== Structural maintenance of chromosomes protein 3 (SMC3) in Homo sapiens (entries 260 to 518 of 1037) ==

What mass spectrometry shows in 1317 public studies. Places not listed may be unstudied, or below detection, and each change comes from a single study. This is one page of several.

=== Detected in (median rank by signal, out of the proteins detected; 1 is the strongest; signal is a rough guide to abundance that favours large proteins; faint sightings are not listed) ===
• umbilical cord blood	#430 of 2200 (1 study)
• AMO-1 cells	#580 of 3900 (2 studies, 250 to 900)
• NLF cells	#550 of 3600 (1 study)
• SiHa cells (Homo sapiens with Human papillomavirus type 16)	#580 of 3900 (1 study)
• DKFZ-BT40 cells	#700 of 5600 (1 study)
• PEER cells	#540 of 3400 (1 study)
• Expi293F cells	#550 of 3400 (1 study)
• RKO cells	#680 of 5200 (9 studies, middle half 450 to 720)
• KCNR cells	#880 of 8700 (1 study)
• glioblastoma stem cells	#510 of 2900 (2 studies, 330 to 690)
• cortical organoids	#660 of 4900 (4 studies, 100 to 1200)
• activated CD4+ T cells	#560 of 3400 (1 study)
• OKF6/TERT1 cells	#620 of 4100 (1 study)
• RERF-LC-KJ cells	#550 of 3300 (1 study)
• A549 cells (Homo sapiens with Influenza A virus)	#810 of 7100 (4 studies, 320 to 1800)
• SUM159PT cells	#730 of 5600 (6 studies, 180 to 1900)
• Caco-2 cells	#680 of 4900 (6 studies, 180 to 1500)
• hepatocyte spheroids	#560 of 3200 (1 study)
• AsPC-1 cells	#620 of 4000 (3 studies, 390 to 720)
• SNU-387 cells	#790 of 6300 (2 studies, 440 to 1100)
• mobilized peripheral blood CD34+ cells	#900 of 8300 (1 study)
• Merkel cell carcinoma xenograft tumor (Homo sapiens with Mus musculus)	#1000 of 11000 (1 study)
• bone marrow leukemic blasts	#460 of 2200 (1 study)
• Caki-1 cells	#580 of 3400 (1 study)
• foreskin fibroblasts	#720 of 5100 (2 studies, 220 to 1200)
• MDA-MB-231 cells	#660 of 4300 (38 studies, middle half 300 to 1100)
• UPMD2 cells	#570 of 3200 (1 study)
• SK-MEL-147 cells	#910 of 8000 (1 study)
• 22Rv1 cells	#730 of 5100 (8 studies, middle half 230 to 1100)
• NT2-D1 cells	#710 of 4800 (1 study)
• U2OS cells	#710 of 4800 (20 studies, middle half 440 to 1200)
• neural stem cells	#940 of 8400 (2 studies, 830 to 1000)
• SK-MEL-28 cells	#860 of 7000 (2 studies, 540 to 1200)
• HEK293 cells	#770 of 5500 (51 studies, middle half 410 to 980)
• frontal lobe	#560 of 3000 (1 study)
• SW620 cells	#740 of 5000 (6 studies, 250 to 1000)
• KM12SM cells	#860 of 6700 (1 study)
• ChiPS4 cells	#650 of 3900 (1 study)
• A-498 cells	#770 of 5300 (2 studies, 400 to 1100)
• A549 cells	#830 of 6200 (29 studies, middle half 530 to 1800)
• naive B cells	#610 of 3300 (2 studies, 510 to 710)
• HCT116 cells	#760 of 5100 (34 studies, middle half 590 to 1200)
• LUHMES cells	#730 of 4700 (2 studies, 320 to 1100)
• cortical plate	#540 of 2600 (1 study)
• hCMEC/D3 cells	#790 of 5500 (2 studies, 470 to 1100)
• kidney endothelial cells	#980 of 8500 (1 study)
• BLM cells	#940 of 7700 (1 study)
• HT-1080 cells	#760 of 5000 (5 studies, 290 to 2700)
• urothelial tumoroids	#660 of 3800 (1 study)
• pancreatic islets	#730 of 4700 (3 studies, 400 to 2400)
• Jurkat cells	#830 of 5900 (18 studies, middle half 520 to 1500)
• 143B cells	#720 of 4500 (1 study)
• SK-OV-3 cells	#710 of 4400 (4 studies, 580 to 1600)
• JSQ-3 cells	#620 of 3300 (1 study)
• SW480 cells	#880 of 6500 (9 studies, middle half 740 to 1100)
• LN-229 cells	#490 of 2000 (2 studies, 380 to 590)
• MM.1S cells	#820 of 5600 (8 studies, middle half 380 to 1000)
• vertebra bone marrow	#810 of 5400 (1 study)
• iPSC-derived myoblasts	#830 of 5700 (1 study)
• SUP-T1 cells	#570 of 2700 (2 studies, 390 to 760)
• brainstem organoids	#610 of 3000 (1 study)
• VCaP cells	#880 of 6300 (2 studies, 210 to 1500)
• Ishikawa cells	#810 of 5400 (2 studies, 220 to 1400)
• A549 cells (Homo sapiens with Influenza B virus)	#810 of 5300 (1 study)
• OMM2.5 cells	#650 of 3400 (1 study)
• THP-1 cells (Homo sapiens with Semliki Forest virus)	#780 of 4900 (1 study)
• chronic lymphocytic leukemia cells	#690 of 3800 (3 studies, 380 to 880)
• MRC-5 cells	#770 of 4700 (2 studies, 660 to 880)
• liver sinusoidal endothelial cells	#930 of 6800 (1 study)
• NCI-H660 cells	#1100 of 9500 (1 study)
• RD cells	#1000 of 7700 (2 studies, 440 to 1600)
• astrocytes (Homo sapiens with Human immunodeficiency virus 1 with Severe acute respiratory syndrome coronavirus 2)	#860 of 5600 (1 study)
• lung endothelial cells	#1100 of 8500 (1 study)
• leukemic stem/progenitor cells	#1000 of 7800 (1 study)
• NCI-H1650 cells	#670 of 3300 (1 study)
• SCaBER cells	#850 of 5400 (1 study)
• HepAD38 cells	#770 of 4400 (1 study)
• valve interstitial cells	#1000 of 7600 (1 study)
• LNCaP cells	#820 of 5000 (8 studies, middle half 490 to 1200)
• HEK293 Flp-In cells	#1100 of 8400 (1 study)
• U251 cells	#870 of 5400 (3 studies, 790 to 1100)
• intermediate monocytes	#760 of 4100 (1 study)
• MRC-5 cells (Homo sapiens with Simian adenovirus Y25 with Severe acute respiratory syndrome coronavirus 2)	#910 of 5900 (1 study)
• WPMY-1 cells	#660 of 3100 (1 study)
• NCI-H1975 cells	#880 of 5500 (2 studies, 810 to 950)
• HPAF-II cells	#740 of 3800 (2 studies, 480 to 1000)
• SUIT-2.028 cells	#500 of 1700 (1 study)
• Capan-2 cells	#590 of 2400 (3 studies, 530 to 770)
• induced neurons	#990 of 6700 (4 studies, 720 to 1700)
• fibroblasts	#990 of 6800 (5 studies, 270 to 1900)
• pancreatic stroma	#880 of 5300 (1 study)
• BPH1 cells	#480 of 1600 (1 study)
• lentoid bodies	#1100 of 8700 (1 study)
• A431/CCKBR cells	#720 of 3500 (1 study)
• A375 cells	#940 of 5900 (14 studies, middle half 690 to 1300)
• pancreatic stellate cells	#800 of 4200 (1 study)
• neural progenitor cells	#770 of 4000 (6 studies, 380 to 1000)
• iPSC-derived microglia	#1000 of 6700 (2 studies, 240 to 1800)
• iPSC-derived cortical neurons	#910 of 5500 (2 studies, 560 to 1300)
• SIG-M5 cells	#940 of 5800 (1 study)
• skull	#800 of 4200 (2 studies, 650 to 950)
• HMC3 cells	#1100 of 8100 (2 studies, 950 to 1300)
• UPMM3 cells	#700 of 3200 (1 study)
• BJ-5ta cells	#1000 of 6400 (1 study)
• hESC-derived organoids	#1100 of 7200 (1 study)
• astrocytes	#790 of 4000 (2 studies, 460 to 1100)
• SW1463 cells	#1200 of 8600 (1 study)
• liver endothelial cells	#1100 of 8400 (1 study)
• honeycomb cyst airway	#740 of 3500 (1 study)
• intrahepatic cholangiocarcinoma cell lines	#650 of 2700 (1 study)
• dermal microvascular endothelial cells	#1000 of 6700 (2 studies, 250 to 1800)
• placenta barrier model	#1100 of 7000 (1 study)
• pancreatic tumor epithelium	#710 of 3200 (1 study)
• QBI-293 cells	#1100 of 7000 (1 study)
• THP-1 cells	#840 of 4400 (20 studies, middle half 560 to 1200)
• placental villi	#720 of 3200 (1 study)
• C1R cells	#600 of 2200 (1 study)
• HCA2 fibroblasts	#560 of 2000 (1 study)
• MV4-11 cells	#1000 of 6300 (6 studies, 330 to 1500)
• CD8+ CAR-T cells	#1000 of 6400 (1 study)
• OVCAR-8 cells	#990 of 6000 (3 studies, 140 to 1100)
• bone marrow mesenchymal stem cells	#950 of 5500 (2 studies, 380 to 1500)
• HEK293T cells (Homo sapiens with Human immunodeficiency virus 2)	#370 of 820 (1 study)
• Huh1 cells	#980 of 5900 (2 studies, 260 to 1700)
• pancreatic cancer cells	#1000 of 6300 (3 studies, 410 to 1400)
• HepG2 cells	#990 of 5800 (21 studies, middle half 610 to 1500)
• low-grade serous ovarian carcinoma cell lines	#960 of 5500 (1 study)
• astrocytes (Homo sapiens with Severe acute respiratory syndrome coronavirus 2)	#970 of 5600 (1 study)
• placental villi (Homo sapiens with Zika virus)	#740 of 3200 (1 study)
• DLD-1 cells	#800 of 3800 (9 studies, middle half 760 to 930)
• SW48 cells	#760 of 3400 (1 study)
• HD-MB03 cells	#860 of 4300 (2 studies, 770 to 960)
• HaCaT cells	#820 of 3900 (7 studies, 170 to 1600)
• CHP-212 cells	#580 of 1900 (1 study)
• WM-266-4 cells	#660 of 2500 (1 study)
• PC-3 and PC-3M cells	#680 of 2600 (1 study)
• cardiac endothelial cells	#1200 of 8400 (1 study)
• pelvis	#980 of 5400 (1 study)
• SK-MEL-239 cells	#910 of 4700 (1 study)
• MCF-7 cells	#870 of 4200 (35 studies, middle half 490 to 1200)
• HPAC cells	#660 of 2400 (3 studies, 450 to 770)
• MIA PaCa-2 cells	#980 of 5200 (11 studies, middle half 610 to 1500)
• cancer-associated fibroblasts	#1100 of 6700 (2 studies, 680 to 1500)
• A549 cells (Homo sapiens with Severe acute respiratory syndrome coronavirus 2)	#870 of 4100 (4 studies, 280 to 1300)
• iPSC-derived cardiomyocytes	#1100 of 6000 (7 studies, 640 to 2400)
• DU145 cells	#1100 of 6200 (2 studies, 730 to 1400)
• OPM-2 cells	#1200 of 8100 (1 study)
• ovarian tumor	#1200 of 7300 (3 studies, 720 to 1800)
• vertebra	#1000 of 5700 (1 study)
• pelvis bone marrow	#1000 of 5500 (1 study)
• enteroids	#1100 of 6300 (1 study)
• HFF-1 cells	#1000 of 5400 (3 studies, 820 to 1700)
• RPTEC/TERT1 cells	#800 of 3300 (2 studies, 670 to 940)
• AML cells	#1100 of 5800 (4 studies, 45 to 3500)
• urothelial tumor cells	#850 of 3700 (1 study)
• LP-1 cells	#1300 of 8100 (1 study)
• K562 cells	#1100 of 6000 (22 studies, middle half 620 to 1700)
• NCI-H838 cells	#780 of 3100 (1 study)
• thyroid	#610 of 1900 (2 studies, 580 to 640)
• A431 cells	#1100 of 6200 (4 studies, 640 to 1700)
• craniopharyngioma	#840 of 3600 (1 study)
• Calu-3 cells (Homo sapiens with Severe acute respiratory syndrome coronavirus 2)	#1200 of 7400 (4 studies, 130 to 2400)
• RPMI-8226 cells	#980 of 4900 (3 studies, 200 to 990)
• stem cell-derived cardiomyocyte aggregates	#880 of 4000 (1 study)
• iPSC-derived neurons	#1200 of 6800 (6 studies, 490 to 2000)
• pluripotent stem cells	#1100 of 5600 (1 study)
• cultured breast cell line	#1200 of 6900 (1 study)
• MOLM-13 cells	#990 of 4800 (4 studies, 380 to 1500)
• anterior lens capsule	#1000 of 5500 (1 study)
• ARPE-19 cells	#1200 of 6600 (2 studies, 230 to 2100)
• SCC13 cells	#940 of 4400 (1 study)
• CD4+ CAR-T cells	#1000 of 5100 (1 study)
• T cells	#880 of 3700 (7 studies, 330 to 1200)
• kidney organoids	#890 of 3800 (2 studies, 500 to 1300)
• pancreatic tumor	#1300 of 7600 (3 studies, 700 to 1600)
• Huh7 cells	#1200 of 7000 (12 studies, middle half 790 to 1700)
• H460 cells	#1000 of 4800 (2 studies, 730 to 1300)
• SUIT-2 cells	#690 of 2300 (2 studies, 680 to 700)
• ACHN cells	#850 of 3400 (1 study)
• monocytes (Homo sapiens with Zika virus)	#770 of 2800 (1 study)
• LS174T cells	#1000 of 4700 (2 studies, 860 to 1100)
• SK-N-SH cells	#840 of 3300 (1 study)
• HUVEC-CS cells	#1100 of 5900 (1 study)
• metastatic pancreatic ductal adenocarcinoma tumor	#1200 of 7000 (1 study)
• KM12C cells	#1200 of 6800 (1 study)
• ovarian carcinoma	#980 of 4400 (1 study)
• HFF-1 cells (Homo sapiens with Human betaherpesvirus 5)	#1100 of 5100 (1 study)
• tonsil	#1000 of 5000 (1 study)
• kidney cortex	#1200 of 6200 (1 study)
• BT-474 cells	#1100 of 5800 (4 studies, 420 to 2300)
• PL45 cells	#740 of 2500 (1 study)
• WM239A cells	#1300 of 7200 (1 study)
• iPSC-derived neural stem cells (Homo sapiens with Zika virus)	#580 of 1500 (1 study)
• iris	#790 of 2800 (1 study)
• glioblastoma cells	#1200 of 6400 (5 studies, 140 to 3000)
• B cells	#810 of 2900 (3 studies, 55 to 1600)
• H1944 cells	#780 of 2700 (1 study)
• LPS141 cells	#1200 of 6600 (1 study)
• H1975 cells	#840 of 3000 (1 study)
• MO3.13 cells	#660 of 1800 (4 studies, 480 to 800)
• HPNE cells	#1100 of 4900 (1 study)
• HMy2.C1R cells	#1300 of 7700 (1 study)
• Calu-3 cells	#1300 of 7400 (2 studies, 330 to 2300)
• MelJuSo cells	#1100 of 5000 (2 studies, 720 to 1400)
• MFM223 and MDA-MB-231 cells	#1300 of 6900 (1 study)
• blood outgrowth endothelial cells	#1400 of 8300 (1 study)
• EGI-1 cells	#1200 of 5800 (1 study)
• H4 cells	#1100 of 5100 (1 study)
• CD8+ T cells	#700 of 2100 (3 studies, 560 to 920)
• prostate tumor xenograft	#600 of 1500 (1 study)
• Panc-1 cells	#1200 of 5600 (8 studies, middle half 900 to 1700)
• PEO1 cells	#1200 of 6300 (1 study)
• prostate cancer cells	#1300 of 7100 (3 studies, 410 to 1400)
• SK-N-SH cells (Homo sapiens with West Nile virus)	#890 of 3200 (1 study)
• skull bone marrow	#1000 of 4300 (1 study)
• QH cells	#930 of 3500 (1 study)
• endothelial cells	#1000 of 4300 (1 study)
• ECRF24 cells	#910 of 3300 (1 study)
• NCI-H292 cells	#1200 of 6000 (1 study)
• glioma stem cells	#1300 of 7000 (3 studies, 880 to 1600)
• monocytes	#860 of 2900 (4 studies, 520 to 1100)
• iPSC-derived cardiomyocyte differentiation culture	#1100 of 4400 (1 study)
• OVCAR-3 cells	#1400 of 7300 (3 studies, 1000 to 1500)
• trophectoderm-like cells	#1500 of 8600 (1 study)
• Caki-2 cells	#920 of 3300 (1 study)
• Ramos cells	#1100 of 4500 (5 studies, 490 to 1300)
• H1792 cells	#870 of 2900 (1 study)
• NCI-H23 cells	#1200 of 5400 (2 studies, 1000 to 1300)
• ACH-3P cells	#830 of 2600 (1 study)
• prostate	#1100 of 4700 (2 studies, 540 to 1700)
• ileum	#980 of 3500 (1 study)
• SK-N-SH cells (Homo sapiens with Japanese encephalitis virus)	#930 of 3200 (1 study)
• H441 cells	#1400 of 7600 (3 studies, 330 to 1500)
• RPE1 cells	#920 of 3000 (5 studies, 550 to 1200)
• ES-2 cells	#1200 of 4800 (1 study)
• BeWo b30 cells	#1100 of 4000 (1 study)
• DAOY cells	#1300 of 5900 (2 studies, 860 to 1700)
• SK-MEL-2 cells	#1400 of 6600 (1 study)
• SCC61 cells	#970 of 3300 (1 study)
• HT-29 cells	#1400 of 7100 (6 studies, 99 to 1900)
• brain organoids (Homo sapiens with Oropouche virus)	#1200 of 5200 (1 study)
• HBEC3-KT cells	#1100 of 4600 (1 study)
• RCC4 cells	#1300 of 6300 (1 study)
• thyroid gland	#1100 of 4100 (2 studies, 890 to 1300)
• prefrontal cortex	#1600 of 8500 (1 study)
• HK-2 cells	#1200 of 4600 (2 studies, 940 to 1400)
• lung adenocarcinoma cells	#1400 of 7100 (2 studies, 160 to 2700)
• SiHa cells	#640 of 1400 (1 study)
• prostate cancer organoids	#1400 of 7100 (1 study)
• BE(2)-C cells	#1300 of 5400 (2 studies, 1200 to 1400)
• epidermis	#850 of 2400 (2 studies, 640 to 1000)
• EA.hy926 cells	#1500 of 7900 (2 studies, 1200 to 1900)
• articular chondrocytes	#1500 of 7200 (1 study)
• SU-DIPGXIII cells	#880 of 2600 (1 study)
• colon	#1100 of 4400 (5 studies, 860 to 1600)
• IGROV1 cells	#1300 of 5200 (1 study)
• synovial fibroblasts	#1400 of 6000 (1 study)
• iPSC-derived macrophages	#1300 of 5300 (3 studies, 1000 to 2100)
• keratinocytes	#1100 of 4200 (5 studies, 820 to 2700)